TG 16:0_30:0

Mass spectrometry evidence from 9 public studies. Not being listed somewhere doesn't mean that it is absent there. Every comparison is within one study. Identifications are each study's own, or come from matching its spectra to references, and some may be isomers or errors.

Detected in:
blood plasma (Homo sapiens)	3 studies
blood serum (Homo sapiens)	1 study
umbilical cord blood plasma (Homo sapiens)	1 study
MCF-7 cells (Homo sapiens)	1 study
T-47D cells (Homo sapiens)	1 study
A549 cells (Homo sapiens)	1 study
bone marrow-derived macrophages (Mus musculus)	1 study
liver (Mus musculus)	1 study

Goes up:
serum of adults from Mexico; NAFLD vs healthy control: 1.6x (n=99)
bone marrow-derived macrophages from male C57BL/6J mice; acetylated LDL preload vs untreated: 14x (n=4)
bone marrow-derived macrophages from male C57BL/6J mice; TLR2 ligand (48 h) vs untreated: 6.8x (n=4)
bone marrow-derived macrophages from male C57BL/6J mice; TLR3 ligand (48 h) vs untreated: 31x (n=4)
bone marrow-derived macrophages from male C57BL/6J mice; TLR4 ligand (48 h) vs untreated: 110x (n=4); this study has 6 more such comparisons
bone marrow-derived macrophages differentiated in culture from C57BL/6J mice; TLR2 ligand (24 h) vs untreated: 2.8x (n=4)
bone marrow-derived macrophages differentiated in culture from C57BL/6J mice; TLR4 ligand (24 h) vs untreated: 1.9x (n=4)
bone marrow-derived macrophages differentiated in culture from C57BL/6J mice; TLR7 ligand (24 h) vs untreated: 3.1x (n=4)
bone marrow-derived macrophages differentiated in culture from C57BL/6J mice; TLR9 ligand (24 h) vs untreated: 3x (n=4); this study has 5 more such comparisons
bone marrow-derived macrophages from C57BL/6J mice; TLR2 ligand (48 h) vs untreated, wild type: 11x (n=4)
bone marrow-derived macrophages from C57BL/6J mice; TLR3 ligand (48 h) vs untreated, wild type: 16x (n=3)
bone marrow-derived macrophages from C57BL/6J mice; TLR4 ligand (48 h) vs untreated, wild type: 48x (n=4)
bone marrow-derived macrophages from C57BL/6J mice; TLR2 ligand (48 h) vs untreated, TRIF knockout: 7.3x (n=4); this study has 2 more such comparisons
bone marrow-derived macrophages from C57BL/6J mice; TLR2 ligand (48 h) vs untreated: 8.4x (n=4)
bone marrow-derived macrophages from C57BL/6J mice; TLR3 ligand (48 h) vs untreated: 31x (n=4)
bone marrow-derived macrophages from C57BL/6J mice; TLR4 ligand (48 h) vs untreated: 63x (n=4)
bone marrow-derived macrophages from C57BL/6J mice; TLR7 ligand (48 h) vs untreated: 60x (n=4); this study has 2 more such comparisons
bone marrow-derived macrophages from C57BL/6J mice, wild-type; interferon-beta vs untreated: 3.7x (n=4)
bone marrow-derived macrophages from C57BL/6J mice, wild-type; interferon-gamma vs untreated: 2x (n=4)
bone marrow-derived macrophages from C57BL/6J mice, wild-type; TLR3 ligand vs untreated: 9.2x (n=4)
bone marrow-derived macrophages from C57BL/6J mice, wild-type; TLR4 ligand vs untreated: 26x (n=4); this study has 4 more such comparisons
human MCF-7 breast cancer cells; giredestrant (2 days) vs DMSO: 1.7x (n=4)
human MCF-7 breast cancer cells; giredestrant (7 days) vs DMSO: 1.5x (n=4)
human MCF-7 breast cancer cells; giredestrant (1 nM, 7 days) vs DMSO: 2x (n=4)
human MCF-7 breast cancer cells; palbociclib (200 nM, 7 days) vs DMSO: 1.5x (n=4)
human MCF-7 breast cancer cells; giredestrant plus palbociclib (7 days) vs DMSO: 2.6x (n=4)